Dnajb9 DnaJ homolog subfamily B member 9, Mus musculus

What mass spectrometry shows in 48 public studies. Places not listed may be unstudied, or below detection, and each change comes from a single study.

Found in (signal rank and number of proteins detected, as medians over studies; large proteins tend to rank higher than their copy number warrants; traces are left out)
- pancreatic beta cells | #350 of 2700 (2 studies, 140 to 550)
- tear fluid | #350 of 1300 (2 studies, 200 to 500)
- pancreatic islets | #1100 of 5700 (6 studies, 660 to 2000)
- MIN6 cells | #1900 of 5600 (2 studies, 1500 to 2300)
- lung fibroblasts | #2600 of 7100 (1 study)
- quadriceps muscle | #2300 of 4000 (1 study)
- mini-oocytes | #3200 of 6000 (1 study)
- hepatocytes | #3600 of 6600 (3 studies, 1900 to 3600)
- spinal cord stem cell cultures | #4000 of 7700 (1 study)
- liver | #3800 of 6800 (12 studies, middle half 2800 to 4500)
- CGR8 cells | #3900 of 6000 (1 study)
- round spermatids | #4100 of 6100 (2 studies, 3400 to 4900)
- pancreas | #4500 of 7400 (2 studies, 3600 to 5400)
- colon epithelium (Mus musculus with Citrobacter rodentium) | #4400 of 6300 (1 study)
- testis | #5100 of 8400 (3 studies, 4000 to 5200)
- hepatoma cells | #5500 of 8600 (1 study)

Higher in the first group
- Cmtr1 conditional knockout vs control — naive CD4 T cells from mouse lymph nodes, FACS sorted and activated for 20 h on plate-bound anti-CD3 and anti-CD28 — 1.3× (n=4)
- CD3/CD28 activation for 24 h vs non-stimulated, empty vector — primary CD4+ T cells from mice transduced with an empty vector — quantified only in Control 24 h (n=4)
- CD3/CD28 activation for 48 h vs non-stimulated, empty vector — primary CD4+ T cells from mice transduced with an empty vector — quantified only in Control 48 h (n=4)
- wild-type C. rodentium-attached cells (6 dpi) vs uninfected — EpCAM+ colonic epithelial cells sorted from distal colon of C57BL/6 mice — 1.3× (n=3)
- CRM12 C. rodentium-attached cells (6 dpi) vs uninfected — EpCAM+ colonic epithelial cells sorted from distal colon of C57BL/6 mice — 1.5× (n=3)
- CYLD-deficient vs wild-type, day 3 of reprogramming — mouse embryonic fibroblasts and early iPSC colonies during reprogramming with Yamanaka factors — 1.6× (n=3)
- 6-AN/Cys@ZIF-8 (24 h) vs untreated — mouse Hepa1-6 hepatoma cells — 4.7× (n=4)
- DEN-induced tumor vs saline-treated liver — mitochondria isolated from liver of adult C3H/HeJ mice — 4.4× (n=8)
- DEN-induced tumor vs nontumor tissue of DEN-treated mice — mitochondria isolated from liver of adult C3H/HeJ mice — 3.9× (n=9)
- hepatocyte-specific Atg7 knockout vs control — cytoplasmic fraction of livers from 3-month-old C57BL/6 mice — 2.6×
- hepatocyte Atg7 knockout with p62 S351A vs control — cytoplasmic fraction of livers from 3-month-old C57BL/6 mice — 1.9×
- hepatocyte Atg7 knockout with p62 T352A vs control — cytoplasmic fraction of livers from 3-month-old C57BL/6 mice — 2.5×
- cerulein-induced acute pancreatitis vs sham — pancreas of mice — 1.9× (n=6)
- round spermatids vs late diplotene spermatocytes — sorted male germ cells from mouse testis — 1.6× (n=3)
- zygotene vs leptotene spermatocytes — sorted male germ cells from mouse testis — 3.9× (n=3)
- early pachytene vs zygotene spermatocytes — sorted male germ cells from mouse testis — 3.4× (n=3)

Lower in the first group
- TLR9 ligand added vs none, in wild-type B cells stimulated with anti-IgM and anti-CD40 — splenic CD23+ B cells from mice, purified and stimulated in vitro — 1.9× (n=4)
- TLR9 ligand added vs none, in Rock1 knockout B cells stimulated with anti-IgM and anti-CD40 — splenic CD23+ B cells from mice, purified and stimulated in vitro — 1.9× (n=4)
- high-fat diet with ethanol in drinking water vs untreated — peptidisc membrane protein library from liver of mice — 3.1× (n=3)
- 32 °C vs 37 °C, both in 350 mOsm/l medium — quiescent primary lung fibroblasts from mice, grown to confluence in culture — 1.8× (n=2)
- beta-cell Atg7 knockout vs littermate control — islets of Langerhans from young adult mice — 1.3× (n=3)
- early diplotene vs late pachytene spermatocytes — sorted male germ cells from mouse testis — 3.1× (n=3)
- female vs male, in young mice — tear fluid of C57BL/6 mice — 1.9× (n=9)

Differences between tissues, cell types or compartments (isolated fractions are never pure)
- lung vs liver — Mus musculus membranes — quantified only in Liver untreated (n=3)